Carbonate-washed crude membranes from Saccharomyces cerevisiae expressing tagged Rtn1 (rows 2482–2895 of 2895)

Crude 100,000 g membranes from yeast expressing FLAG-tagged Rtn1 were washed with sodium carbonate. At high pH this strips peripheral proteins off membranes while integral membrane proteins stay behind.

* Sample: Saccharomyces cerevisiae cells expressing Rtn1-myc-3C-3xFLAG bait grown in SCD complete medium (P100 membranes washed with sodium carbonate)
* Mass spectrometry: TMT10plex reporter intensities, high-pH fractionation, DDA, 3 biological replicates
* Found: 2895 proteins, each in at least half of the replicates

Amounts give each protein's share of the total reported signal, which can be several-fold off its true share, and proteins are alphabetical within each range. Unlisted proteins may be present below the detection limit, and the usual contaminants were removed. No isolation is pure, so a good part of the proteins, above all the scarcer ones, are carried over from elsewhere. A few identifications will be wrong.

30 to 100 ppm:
* ACF4 (Assembly-complementing factor 4)
* ADA2 (SAGA complex subunit ADA2): known location: nucleus
* ADD37 (Alpha1-proteinase inhibitor-degradation deficient protein 37): known location: cytoplasm
* AFT1 (Iron-regulated transcriptional activator AFT1): known location: nucleus
* ALG14 (UDP-N-acetylglucosamine transferase subunit ALG14): known location: endoplasmic reticulum and nucleus
* BOR1 (Boron transporter 1): known location: cell membrane and vacuole
* CLP1 (mRNA cleavage and polyadenylation factor CLP1): known location: nucleus
* CSA1 (CDC5 pindle pole body anchor protein 1): known location: nucleus and cytoplasm
* DAL81 (Transcriptional activator protein DAL81): known location: nucleus
* DGK1 (CTP-dependent diacylglycerol kinase 1): known location: endoplasmic reticulum and nucleus
* FHL1 (Pre-rRNA-processing protein FHL1): known location: nucleus
* FOX2 (Peroxisomal hydratase-dehydrogenase-epimerase): known location: peroxisome
* FRQ1 (Calcium-binding protein NCS-1): known location: bud membrane
* GAB1 (GPI transamidase component GAB1): known location: endoplasmic reticulum
* GPI1 (Phosphatidylinositol N-acetylglucosaminyltransferase subunit GPI1): known location: membrane
* LRP1 (Exosome complex protein LRP1): known location: nucleus
* LTV1 (Protein LTV1): known location: nucleus and cytoplasm
* MCH4 (Probable transporter MCH4): known location: membrane
* MRPL1 (Large ribosomal subunit protein uL1m): known location: mitochondrion
* MRPS28 (Small ribosomal subunit protein uS15m): known location: mitochondrion
* MRS1 (Mitochondrial RNA-splicing protein MRS1): known location: mitochondrion
* MSY1 (Tyrosine--tRNA ligase, mitochondrial): known location: mitochondrion
* MTW1 (Kinetochore-associated protein MTW1): known location: chromosome and centromere
* NAR1 (Cytosolic Fe-S cluster assembly factor NAR1): known location: cytoplasm and nucleus
* NDE2 (External NADH-ubiquinone oxidoreductase 2, mitochondrial): known location: mitochondrion
* NUT2 (Mediator of RNA polymerase II transcription subunit 10): known location: nucleus
* PDH1 (Probable 2-methylcitrate dehydratase)
* POP8 (Ribonucleases P/MRP protein subunit POP8): known location: nucleus
* REP2 (Partitioning protein REP2): known location: nucleus
* RRP40 (Exosome complex component RRP40): known location: cytoplasm and nucleus
* SDH8 (Succinate dehydrogenase assembly factor 4, mitochondrial): known location: mitochondrion
* SEN2 (tRNA-splicing endonuclease subunit SEN2): known location: nucleus and endomembrane system
* SMD3 (Small nuclear ribonucleoprotein Sm D3): known location: cytoplasm and cytosol
* SNF6 (Transcription regulatory protein SNF6): known location: nucleus
* SPP382 (Pre-mRNA-splicing factor SPP382): known location: cytoplasm and nucleus
* SPT14 (Phosphatidylinositol N-acetylglucosaminyltransferase GPI3 subunit): known location: endoplasmic reticulum
* STR2 (Cystathionine gamma-synthase): known location: cytoplasm and nucleus
* SWI5 (Transcriptional factor SWI5): known location: nucleus and cytoplasm
* VID22 (Vacuolar import and degradation protein 22): known location: cell membrane and nucleus
* VMA22 (Vacuolar ATPase assembly protein VMA22)
* VPS33 (Vacuolar protein sorting-associated protein 33): known location: vacuole
* VTS1 (RNA-binding protein VTS1): known location: cytoplasm and cytosol
* YCH1 (CDC25-like phosphatase YCH1): known location: cytoplasm and nucleus
* YDR090C (Uncharacterized membrane protein YDR090C): known location: cell membrane
* YGK3 (Glycogen synthase kinase-3 homolog YGK3)

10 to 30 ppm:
* AAR2 (A1 cistron-splicing factor AAR2): known location: cytoplasm and nucleus
* ABZ1 (Aminodeoxychorismate synthase): known location: cytoplasm
* ACE2 (Metallothionein expression activator): known location: nucleus
* ACF2 (Glucan endo-1,3-beta-D-glucosidase 2): known location: cytoplasm
* AEP3 (ATPase expression protein 3): known location: mitochondrion
* AFI1 (ARF3-interacting protein 1): known location: cytoplasm and perinuclear region
* AIM17 (Probable oxidoreductase AIM17): known location: mitochondrion
* AIR2 (Protein AIR2): known location: nucleus
* ALK2 (Serine/threonine-protein kinase Haspin homolog ALK2)
* ALY1 (Arrestin-related trafficking adapter 6): known location: cytoplasm
* AME1 (Inner kinetochore subunit AME1): known location: nucleus and chromosome
* AMN1 (Antagonist of mitotic exit network protein 1): known location: cytoplasm and nucleus
* APC4 (Anaphase-promoting complex subunit 4): known location: cytoplasm and nucleus
* APE4 (Aspartyl aminopeptidase 4): known location: cytoplasm and vacuole
* APM2 (Adaptin medium chain homolog APM2): known location: Golgi and early endosome membrane
* APS2 (AP-2 complex subunit sigma): known location: cell membrane and membrane
* ARF3 (ADP-ribosylation factor 3): known location: Golgi
* ARG81 (Arginine metabolism regulation protein II): known location: cytoplasm and nucleus
* ARP6 (Actin-like protein ARP6): known location: cytoplasm and nucleus
* ASH1 (Transcriptional regulatory protein ASH1): known location: nucleus
* ATG19 (Autophagy-related protein 19): known location: preautophagosomal structure membrane
* ATG20 (Autophagy-related protein 20): known location: endosome membrane and preautophagosomal structure membrane
* ATG7 (Ubiquitin-like modifier-activating enzyme ATG7): known location: cytoplasm and preautophagosomal structure
* ATS1 (Protein KTI13): known location: cytoplasm
* BAR1 (Barrierpepsin): known location: secreted
* BAS1 (Myb-like DNA-binding protein BAS1): known location: nucleus
* BCK2 (Protein BCK2)
* BER1 (SRR1-like protein BER1): known location: cytoplasm and cytoskeleton
* BET4 (Geranylgeranyl transferase type-2 subunit alpha)
* BNR1 (BNI1-related protein 1)
* BOL1 (BolA-like protein 1): known location: mitochondrion
* BRR1 (Pre-mRNA-splicing factor BRR1): known location: nucleus
* BUD32 (EKC/KEOPS complex subunit BUD32): known location: cytoplasm and nucleus
* BUR2 (Protein BUR2): known location: nucleus
* CAC2 (Chromatin assembly factor 1 subunit B): known location: nucleus
* CCM1 (Mitochondrial 15S rRNA processing factor CCM1): known location: mitochondrion
* CDC31 (Cell division control protein 31): known location: nucleus and cytoplasm
* CDC40 (Pre-mRNA-processing factor 17): known location: nucleus
* CDC45 (Cell division control protein 45): known location: nucleus
* CDC5 (Cell cycle serine/threonine-protein kinase CDC5/MSD2): known location: cytoplasm and cytoskeleton
* CEF1 (Pre-mRNA-splicing factor CEF1): known location: cytoplasm and nucleus
* CHA4 (Activatory protein CHA4): known location: nucleus
* CIK1 (Spindle pole body-associated protein CIK1): known location: nucleus and cytoplasm
* CIN1 (Chromosome instability protein 1)
* CIN4 (GTP-binding protein CIN4)
* CLB2 (G2/mitotic-specific cyclin-2)
* COG1 (Conserved oligomeric Golgi complex subunit 1): known location: Golgi
* COG2 (Conserved oligomeric Golgi complex subunit 2): known location: Golgi
* CSM1 (Monopolin complex subunit CSM1): known location: nucleus and nucleolus
* CWC2 (Pre-mRNA-splicing factor CWC2): known location: nucleus
* CWC24 (Pre-mRNA-splicing factor CWC24): known location: nucleus
* CYC1 (Cytochrome c isoform 1): known location: mitochondrion
* DAP1 (Damage response protein 1)
* DBF4 (DDK kinase regulatory subunit DBF4)
* DCC1 (Sister chromatid cohesion protein DCC1)
* DEP1 (Transcriptional regulatory protein DEP1): known location: cytoplasm and nucleus
* DOA4 (Ubiquitin carboxyl-terminal hydrolase 4): known location: cytoplasm and late endosome membrane
* DPB2 (DNA polymerase epsilon subunit B): known location: cytoplasm and nucleus
* DSE4 (Glucan endo-1,3-beta-D-glucosidase 1): known location: secreted and cell wall
* DSS4 (Protein DSS4)
* DUS4 (tRNA-dihydrouridine(20a/20b) synthase [NAD(P)+])
* EAF5 (Chromatin modification-related protein EAF5): known location: nucleus
* EAF7 (Chromatin modification-related protein EAF7): known location: nucleus
* ECM30 (Protein ECM30): known location: cytoplasm
* ECM4 (Glutathione S-transferase omega-like 2): known location: cytoplasm
* EFM2 (Protein-lysine N-methyltransferase EFM2): known location: cytoplasm
* ELG1 (Telomere length regulation protein ELG1): known location: nucleus and chromosome
* ELM1 (Serine/threonine-protein kinase ELM1)
* ENV7 (Serine/threonine-protein kinase ENV7): known location: vacuole
* ESA1 (Histone acetyltransferase ESA1)
* FAA2 (Long-chain-fatty-acid--CoA ligase 2): known location: cytoplasm and peroxisome
* FAF1 (Protein FAF1): known location: nucleus and nucleolus
* FAU1 (5-formyltetrahydrofolate cyclo-ligase): known location: mitochondrion
* FCP1 (RNA polymerase II subunit A C-terminal domain phosphatase): known location: nucleus
* FDC1 (Ferulic acid decarboxylase 1): known location: cytoplasm
* FDO1 (Protein FDO1)
* FIN1 (Filament protein FIN1): known location: nucleus and cytoplasm
* FIR1 (Factor interacting with REF2): known location: bud neck
* FRE8 (Probable ferric reductase transmembrane component 8): known location: membrane
* FUB1 (Silencing boundary-establishment protein FUB1)
* FYV8 (Protein FYV8)
* GAT1 (Transcriptional regulatory protein GAT1): known location: nucleus
* GCN5 (Histone acetyltransferase GCN5): known location: nucleus and cytoplasm
* GCR2 (Glycolytic genes transcriptional activator GCR2): known location: nucleus
* GDS1 (Protein GDS1)
* GID8 (GID complex subunit 8): known location: nucleus and cytoplasm
* GLD1 (Golgi/endosome-localized DSC protein 1): known location: Golgi and endosome membrane
* GPI11 (Glycosylphosphatidylinositol anchor biosynthesis protein 11): known location: endoplasmic reticulum
* GRC3 (Polynucleotide 5'-hydroxyl-kinase GRC3): known location: nucleus and nucleolus
* GRX4 (Monothiol glutaredoxin-4)
* GTR2 (GTP-binding protein GTR2): known location: vacuole
* GZF3 (Protein GZF3): known location: nucleus
* HAA1 (Transcriptional activator HAA1): known location: nucleus
* HER2 (Glutamyl-tRNA(Gln) amidotransferase subunit A, mitochondrial): known location: mitochondrion
* HIR1 (Protein HIR1): known location: nucleus and chromosome
* HIT1 (Protein HIT1)
* HMS2 (Probable transcription factor HMS2): known location: cytoplasm and nucleus
* HNT2 (Bis(5'-adenosyl)-triphosphatase): known location: cytoplasm and nucleus
* HOF1 (Cytokinesis protein 2): known location: cytoplasm and cytoskeleton
* HPC2 (Histone promoter control protein 2): known location: nucleus and chromosome
* HRT3 (F-box protein HRT3)
* HSH49 (Protein HSH49): known location: nucleus
* HSK3 (DASH complex subunit HSK3): known location: nucleus and cytoplasm
* HSP30 (30 kDa heat shock protein): known location: membrane
* HST2 (NAD-dependent protein deacetylase HST2): known location: cytoplasm and nucleus
* HSU1 (Homocysteine/cysteine synthase): known location: cytoplasm
* HTD2 (Hydroxyacyl-thioester dehydratase type 2, mitochondrial): known location: mitochondrion
* HYM1 (Protein HYM1)
* ICP55 (Intermediate cleaving peptidase 55): known location: nucleus and mitochondrion
* IDS2 (IME2-dependent-signaling protein)
* INM2 (Inositol monophosphatase 2)
* INN1 (Ingression protein 1): known location: bud neck
* ISY1 (Pre-mRNA-splicing factor ISY1): known location: cytoplasm and nucleus
* IZH4 (ADIPOR-like receptor IZH4): known location: endoplasmic reticulum
* JJJ2 (J protein JJJ2): known location: cytoplasm and nucleus
* KAE1 (tRNA N6-adenosine threonylcarbamoyltransferase): known location: cytoplasm and nucleus
* KIP2 (Kinesin-like protein KIP2): known location: cytoplasm and cytoskeleton
* LAA2 (Clathrin adapter accessory protein LAA2): known location: cytoplasmic vesicle and clathrin-coated vesicle
* LAG2 (Cullin-associated NEDD8-dissociated protein 1 homolog)
* LCD1 (DNA damage checkpoint protein LCD1): known location: cytoplasm and nucleus
* LCL3 (Probable endonuclease LCL3): known location: mitochondrion and membrane
* LIP2 (Octanoyltransferase, mitochondrial): known location: mitochondrion
* LSM2 (LSM complex subunit LSM2): known location: nucleus and nucleolus
* LSM5 (LSM complex subunit LSM5): known location: nucleus and nucleolus
* MAC1 (Metal-binding activator 1): known location: nucleus
* MAD3 (Spindle assembly checkpoint component MAD3): known location: nucleus
* MAK10 (N-alpha-acetyltransferase 35, NatC auxiliary subunit): known location: cytoplasm
* MAK3 (N-alpha-acetyltransferase 30): known location: cytoplasm and nucleus
* MCM10 (Minichromosome maintenance protein 10): known location: nucleus
* MCM21 (Inner kinetochore subunit MCM21): known location: nucleus and chromosome
* MDM32 (Mitochondrial distribution and morphology protein 32): known location: mitochondrion
* MDM35 (Mitochondrial distribution and morphology protein 35): known location: cytoplasm and nucleus
* MED2 (Mediator of RNA polymerase II transcription subunit 2): known location: nucleus
* MED4 (Mediator of RNA polymerase II transcription subunit 4): known location: nucleus
* MET1 (Uroporphyrinogen-III C-methyltransferase)
* MET2 (Homoserine O-acetyltransferase): known location: cytoplasm
* MET31 (Transcriptional regulator MET31): known location: cytoplasm and nucleus
* MET8 (Siroheme biosynthesis protein MET8)
* MHF1 (Inner kinetochore subunit MHF1)
* MIG2 (Regulatory protein MIG2): known location: nucleus
* MIT1 (Transcriptional regulator MIT1): known location: cytoplasm and nucleus
* MKK1 (MAP kinase kinase MKK1/SSP32)
* MOB2 (CBK1 kinase activator protein MOB2): known location: nucleus and cytoplasm
* MRE11 (Double-strand break repair protein MRE11): known location: nucleus and chromosome
* MRPL15 (Large ribosomal subunit protein mL57): known location: mitochondrion
* MRPL49 (Large ribosomal subunit protein bL21m): known location: mitochondrion
* MRPL51 (Large ribosomal subunit protein mL43): known location: mitochondrion
* MRPS12 (Small ribosomal subunit protein uS12m): known location: mitochondrion
* MRPS9 (Small ribosomal subunit protein uS9m): known location: mitochondrion
* MSA1 (G1-specific transcription factors activator MSA1)
* MSE1 (Glutamate--tRNA ligase, mitochondrial): known location: mitochondrion
* MSI1 (Histone-binding protein MSI1): known location: cytoplasm and nucleus
* MSK1 (Lysine--tRNA ligase, mitochondrial): known location: mitochondrion
* MST1 (Threonine--tRNA ligase, mitochondrial): known location: mitochondrion
* MTC2 (Maintenance of telomere capping protein 2)
* MTF2 (Mitochondrial translation factor 2): known location: mitochondrion
* MTR2 (mRNA transport regulator MTR2): known location: nucleus
* MUD1 (U1 small nuclear ribonucleoprotein A): known location: nucleus
* MUD2 (Splicing factor MUD2)
* MUM2 (Protein MUM2): known location: cytoplasm and nucleus
* MUS81 (Crossover junction endonuclease MUS81): known location: nucleus
* NAF1 (H/ACA ribonucleoprotein complex non-core subunit NAF1): known location: nucleus
* NCS6 (Cytoplasmic tRNA 2-thiolation protein 1): known location: cytoplasm and mitochondrion
* NFI1 (E3 SUMO-protein ligase SIZ2): known location: nucleus
* NGL1 (RNA exonuclease NGL1): known location: mitochondrion
* NGR1 (Negative growth regulatory protein NGR1)
* NIS1 (Protein NIS1): known location: bud neck and cytoplasm
* NIT2 (Deaminated glutathione amidase): known location: cytoplasm and mitochondrion
* NMA2 (Nicotinamide/nicotinic acid mononucleotide adenylyltransferase 2): known location: nucleus
* NNF1 (Kinetochore-associated protein NNF1): known location: nucleus and chromosome
* NRM1 (Transcription factor NRM1): known location: cytoplasm and nucleus
* NSE1 (Non-structural maintenance of chromosomes element 1): known location: nucleus
* NSE3 (Non-structural maintenance of chromosome element 3): known location: nucleus and cytoplasm
* NSE4 (Non-structural maintenance of chromosome element 4): known location: nucleus
* NTG1 (Endonuclease III homolog 1): known location: nucleus and mitochondrion
* NTO1 (NuA3 HAT complex component NTO1): known location: cytoplasm and nucleus
* NUD1 (Protein NUD1): known location: cytoplasm and cytoskeleton
* OCA1 (Putative tyrosine-protein phosphatase OCA1): known location: cytoplasm
* OCA4 (Protein OCA4)
* ORC5 (Origin recognition complex subunit 5): known location: nucleus
* OXR1 (Oxidation resistance protein 1): known location: mitochondrion
* PBP2 (PAB1-binding protein 2): known location: nucleus
* PDE2 (3',5'-cyclic-nucleotide phosphodiesterase 2)
* PET117 (Protein PET117, mitochondrial): known location: mitochondrion
* PGD1 (Mediator of RNA polymerase II transcription subunit 3): known location: nucleus
* PHO2 (Regulatory protein PHO2): known location: nucleus
* PHR1 (Deoxyribodipyrimidine photo-lyase, mitochondrial): known location: nucleus and mitochondrion
* PIB1 (E3 ubiquitin-protein ligase PIB1): known location: endosome membrane and vacuole
* PIG2 (GSY2-interacting protein PIG2)
* PIN3 ([PSI+] inducibility protein 3): known location: cytoplasm and nucleus
* PMD1 (Negative regulator of sporulation PMD1): known location: cytoplasm
* PML39 (Pre-mRNA leakage protein 39): known location: nucleus
* POP6 (Ribonucleases P/MRP protein subunit POP6): known location: nucleus
* PPA2 (Inorganic pyrophosphatase, mitochondrial): known location: mitochondrion
* PPH3 (Serine/threonine-protein phosphatase 4 catalytic subunit): known location: cytoplasm and nucleus
* PPS1 (Dual specificity protein phosphatase PPS1)
* PRP18 (Pre-mRNA-splicing factor 18): known location: nucleus
* PRP3 (U4/U6 small nuclear ribonucleoprotein PRP3): known location: nucleus
* PRP38 (Pre-mRNA-splicing factor 38): known location: nucleus
* PRP4 (U4/U6 small nuclear ribonucleoprotein PRP4): known location: nucleus
* PRP45 (Pre-mRNA-processing protein 45): known location: nucleus
* PRP6 (Pre-mRNA-splicing factor 6): known location: nucleus
* PRX1 (Peroxiredoxin PRX1, mitochondrial): known location: mitochondrion
* PSF1 (DNA replication complex GINS protein PSF1): known location: nucleus
* PTP1 (Tyrosine-protein phosphatase 1): known location: cytoplasm
* PXP1 (2-hydroxyacyl-CoA lyase): known location: cytoplasm and peroxisome
* RAD30 (DNA polymerase eta): known location: nucleus
* RAD7 (DNA repair protein RAD7)
* RAM1 (Protein farnesyltransferase subunit beta): known location: cytoplasm
* RDS2 (Regulator of drug sensitivity 2): known location: cytoplasm and nucleus
* RET3 (Coatomer subunit zeta): known location: cytoplasm and Golgi
* REX3 (RNA exonuclease 3): known location: cytoplasm and nucleus
* RGL1 (RHO1 GEF localizing protein 1)
* RGT2 (High glucose sensor RGT2): known location: cell membrane
* RHB1 (GTP-binding protein RHB1): known location: cell membrane
* RIM101 (pH-response transcription factor pacC/RIM101): known location: cytoplasm and nucleus
* RIM15 (Serine/threonine-protein kinase RIM15): known location: cytoplasm and nucleus
* RIM8 (pH-response regulator protein palF/RIM8)
* RPL22A (Large ribosomal subunit protein eL22A): known location: cytoplasm
* RRD2 (Serine/threonine-protein phosphatase 2A activator 2): known location: cytoplasm
* RRG1 (Required for respiratory growth protein 1, mitochondrial): known location: mitochondrion
* RRN5 (RNA polymerase I-specific transcription initiation factor RRN5): known location: nucleus and nucleolus
* RRS1 (Regulator of ribosome biosynthesis): known location: nucleus
* RSF2 (Respiration factor 2): known location: nucleus
* RTC1 (Restriction of telomere capping protein 1): known location: vacuole
* RTP1 (RNA polymerase II assembly factor RTP1): known location: cytoplasm
* RTT101 (Cullin-8): known location: cytoplasm and nucleus
* RTT109 (Histone acetyltransferase RTT109): known location: nucleus
* SAD1 (Pre-mRNA-splicing factor SAD1): known location: nucleus
* SAP30 (Transcriptional regulatory protein SAP30): known location: nucleus
* SAS4 (Something about silencing protein 4): known location: nucleus
* SBE2 (Protein SBE2): known location: Golgi
* SDS3 (Transcriptional regulatory protein SDS3): known location: nucleus
* SFP1 (Transcription factor SFP1): known location: cytoplasm and nucleus
* SIF2 (SIR4-interacting protein SIF2): known location: nucleus
* SKI7 (Superkiller protein 7): known location: cytoplasm
* SKO1 (CRE-binding bZIP protein SKO1): known location: nucleus
* SMB1 (Small nuclear ribonucleoprotein-associated protein B): known location: nucleus and cytoplasm
* SMD2 (Small nuclear ribonucleoprotein Sm D2): known location: nucleus and cytoplasm
* SND1 (SRP-independent targeting protein 1): known location: cytoplasm
* SNP1 (U1 small nuclear ribonucleoprotein 70 kDa homolog): known location: nucleus
* SNU66 (66 kDa U4/U6.U5 small nuclear ribonucleoprotein component): known location: nucleus
* SPC25 (Kinetochore protein SPC25): known location: nucleus and chromosome
* SPC29 (Spindle pole component 29): known location: nucleus and cytoplasm
* SPC34 (DASH complex subunit SPC34): known location: nucleus and cytoplasm
* SPC72 (Gamma tubulin complex adapter SPC72): known location: cytoplasm and cytoskeleton
* SPP381 (Pre-mRNA-splicing factor SPP381): known location: nucleus
* SRL2 (Protein SRL2): known location: cytoplasm and nucleus
* STB2 (Protein STB2)
* STE50 (Protein STE50)
* SUV3 (ATP-dependent RNA helicase SUV3, mitochondrial): known location: mitochondrion
* SWD1 (COMPASS component SWD1): known location: nucleus and chromosome
* SWD3 (COMPASS component SWD3): known location: nucleus and chromosome
* SYC1 (Protein SYC1): known location: nucleus
* TAF11 (Transcription initiation factor TFIID subunit 11): known location: nucleus
* TAF3 (Transcription initiation factor TFIID subunit 3): known location: nucleus
* TAF8 (Transcription initiation factor TFIID subunit 8): known location: nucleus
* TAH18 (NADPH-dependent diflavin oxidoreductase 1): known location: cytoplasm and mitochondrion
* TAX4 (Protein TAX4)
* TBF1 (Protein TBF1): known location: nucleus and chromosome
* TFB1 (General transcription and DNA repair factor IIH subunit TFB1): known location: nucleus
* TFC8 (Transcription factor tau 60 kDa subunit): known location: nucleus
* THG1 (tRNA(His) guanylyltransferase)
* THI80 (Thiamine pyrophosphokinase)
* TIM10 (Mitochondrial import inner membrane translocase subunit TIM10): known location: mitochondrion
* TOD6 (Transcriptional regulatory protein TOD6): known location: cytoplasm and nucleus
* TOF2 (Topoisomerase 1-associated factor 2): known location: nucleus
* TOS4 (Protein TOS4): known location: nucleus
* TPT1 (tRNA 2'-phosphotransferase)
* TRS65 (Trafficking protein particle complex II-specific subunit 65): known location: cytoplasm and Golgi
* TRZ1 (Ribonuclease Z): known location: cytoplasm and nucleus
* UBP16 (Ubiquitin carboxyl-terminal hydrolase 16)
* UBP7 (Ubiquitin carboxyl-terminal hydrolase 7): known location: cytoplasm
* UBP8 (Ubiquitin carboxyl-terminal hydrolase 8): known location: nucleus
* UBR2 (E3 ubiquitin-protein ligase UBR2): known location: cytoplasm
* UGA3 (Transcriptional activator protein UGA3): known location: nucleus
* URN1 (Pre-mRNA-splicing factor URN1): known location: nucleus
* VID28 (GID complex subunit 5): known location: nucleus and cytoplasm
* VPS20 (Vacuolar protein sorting-associated protein 20): known location: endosome membrane and vacuole
* VPS28 (Vacuolar protein sorting-associated protein 28): known location: cytoplasm and endosome
* VPS36 (Vacuolar protein-sorting-associated protein 36): known location: cytoplasm and endosome membrane
* VPS72 (Vacuolar protein sorting-associated protein 72): known location: nucleus
* WWM1 (WW domain-containing protein WWM1): known location: cytoplasm and nucleus
* XRS2 (DNA repair protein XRS2): known location: nucleus and chromosome
* YAT2 (Carnitine O-acetyltransferase YAT2): known location: cytoplasm
* YBP2 (YAP1-binding protein 2): known location: cytoplasm
* YBR071W (Uncharacterized protein YBR071W)
* YBR085C-A (Uncharacterized protein YBR085C-A): known location: cytoplasm and nucleus
* YBR197C (Uncharacterized protein YBR197C)
* YDL073W (UPF0592 protein YDL073W)
* YDL144C (Uncharacterized protein YDL144C): known location: cytoplasm and nucleus
* YDR262W (FAS1 domain-containing protein YDR262W): known location: vacuole
* YDR514C (Uncharacterized protein YDR514C): known location: nucleus and mitochondrion
* YER137C (Uncharacterized protein YEL137C)
* YET2 (Endoplasmic reticulum transmembrane protein 2): known location: endoplasmic reticulum
* YGL185C (Putative 2-hydroxyacid dehydrogenase YGL185C)
* YGR122W (Uncharacterized protein YGR122W)
* YGR127W (Uncharacterized protein YGR127W)
* YHR202W (Uncharacterized protein YHR202W): known location: vacuole
* YIL161W (Uncharacterized protein YIL161W)
* YJL049W (Uncharacterized protein YJL049W)
* YJL206C (Putative transcriptional regulatory protein YJL206C): known location: nucleus
* YJU2 (Splicing factor YJU2): known location: nucleus
* YKL091C (CRAL-TRIO domain-containing protein YKL091C)
* YKL133C (Protein MRG3-like): known location: membrane
* YKR078W (Uncharacterized protein YKR078W)
* YLF2 (Obg-like ATPase homolog): known location: mitochondrion
* YLR036C (Uncharacterized protein YLR036C): known location: membrane
* YLR108C (BTB/POZ domain-containing protein YLR108C): known location: nucleus
* YLR126C (Putative glutamine amidotransferase YLR126C): known location: cytoplasm
* YLR149C (Uncharacterized protein YLR149C)
* YLR177W (Uncharacterized protein YLR177W): known location: cytoplasm
* YLR345W (Putative 6-phosphofructo-2-kinase/fructose-2,6-bisphosphatase YLR345W): known location: cytoplasm
* YLR352W (F-box protein YLR352W)
* YLR361C-A (Uncharacterized protein YLR361C-A)
* YLR407W (Uncharacterized protein YLR407W): known location: cytoplasm and cell cortex
* YMR114C (Abasic site processing protein YMR114C): known location: chromosome
* YNG2 (Chromatin modification-related protein YNG2): known location: nucleus
* YOL075C (Uncharacterized ABC transporter ATP-binding protein/permease YOL075C): known location: membrane
* YOR289W (Uncharacterized protein YOR289W)
* YSC84 (Protein YSC84): known location: cytoplasm and cytoskeleton
* YSH1 (Endoribonuclease YSH1): known location: nucleus
* YTH1 (mRNA 3'-end-processing protein YTH1): known location: nucleus
* ZDS2 (Protein ZDS2)

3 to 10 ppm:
* APN2 (DNA-(apurinic or apyrimidinic site) endonuclease 2): known location: nucleus
* ATG34 (Autophagy-related protein 34): known location: preautophagosomal structure membrane
* AZF1 (Transcription factor AZF1): known location: nucleus and cytoplasm
* BUB3 (Spindle assembly checkpoint protein BUB3): known location: nucleus and chromosome
* CCZ1 (Vacuolar fusion protein CCZ1): known location: endosome and multivesicular body membrane
* FAP1 (FKBP12-associated protein 1): known location: cytoplasm and nucleus
* FMT1 (Methionyl-tRNA formyltransferase, mitochondrial): known location: mitochondrion and cytoplasm
* GLG2 (Glycogenin-2): known location: cytoplasm and vacuole
* ICS2 (Increased copper sensitivity protein 2)
* IFM1 (Translation initiation factor IF-2, mitochondrial): known location: mitochondrion
* IWR1 (RNA polymerase II nuclear localization protein IWR1): known location: cytoplasm and nucleus
* LRE1 (Laminarase-resistance protein LRE1)
* MRPL44 (Large ribosomal subunit protein mL53): known location: mitochondrion
* NKP1 (Inner kinetochore subunit NKP1): known location: nucleus and chromosome
* PTR3 (SPS-sensor component PTR3): known location: cell membrane
* RAD4 (DNA repair protein RAD4): known location: cytoplasm and nucleus
* RAD51 (DNA repair protein RAD51): known location: nucleus and chromosome
* RAM2 (Protein farnesyltransferase/geranylgeranyltransferase type-1 subunit alpha): known location: cytoplasm
* RNH201 (Ribonuclease H2 subunit A): known location: cytoplasm and nucleus
* ROX1 (Repressor ROX1): known location: nucleus
* RSM19 (Small ribosomal subunit protein uS19m): known location: mitochondrion
* RTG3 (Retrograde regulation protein 3): known location: nucleus
* SAF1 (SCF-associated factor 1)
* SHE1 (Mitotic spindle-associated protein SHE1): known location: cytoplasm and cytoskeleton
* SIP2 (SNF1 protein kinase subunit beta-2): known location: cytoplasm and cell membrane
* SNT309 (Pre-mRNA-splicing factor SNT309): known location: nucleus
* SOK2 (Protein SOK2): known location: nucleus
* SPC1 (Signal peptidase complex subunit 1): known location: endoplasmic reticulum
* SRN2 (Protein SRN2): known location: cytoplasm and endosome
* SRO77 (Lethal(2) giant larvae protein homolog SRO77)
* TEX1 (Protein TEX1): known location: nucleus
* TUS1 (Rho1 guanine nucleotide exchange factor TUS1)
* TY1B-MR1 (Transposon Ty1-MR1 Gag-Pol polyprotein): known location: cytoplasm and nucleus
* UFO1 (Ubiquitin ligase complex F-box protein UFO1)
* UPC2 (Sterol uptake control protein 2): known location: nucleus
* YDR391C (Uncharacterized protein YDR391C): known location: cytoplasm and nucleus
* YDR444W (Putative lipase YDR444W): known location: cytoplasm
* YDR461C-A (Uncharacterized protein YDR461C-A)
* YFR018C (Uncharacterized protein YFR018C)
* YHL018W (Putative pterin-4-alpha-carbinolamine dehydratase)
* YHR122W (MIP18 family protein YHR122W)
* YIL055C (Uncharacterized protein YIL055C)
* YML037C (Uncharacterized protein YML037C)
* YOL036W (Uncharacterized protein YOL036W)
* YOR022C (Probable phospholipase YOR022C, mitochondrial): known location: mitochondrion